FAS2 (Fatty acid synthase subunit alpha), Candida albicans [A0A1D8PK65]

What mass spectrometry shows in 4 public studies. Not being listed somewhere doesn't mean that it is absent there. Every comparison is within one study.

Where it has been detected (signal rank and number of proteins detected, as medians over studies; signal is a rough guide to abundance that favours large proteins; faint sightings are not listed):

  cultured cells	no. 98 of 3800 (2 studies, 8 to 190)
  bone marrow-derived macrophages (Mus musculus with Candida albicans)	no. 240 of 9300 (1 study)

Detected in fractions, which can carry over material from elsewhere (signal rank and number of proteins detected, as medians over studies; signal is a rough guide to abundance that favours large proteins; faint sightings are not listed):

  biofilm, extracellular vesicles	no. 16 of 400 (1 study)

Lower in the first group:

  Candida albicans SC5314 cells; Spider medium vs YNB minimal medium: 1.7× (n=4)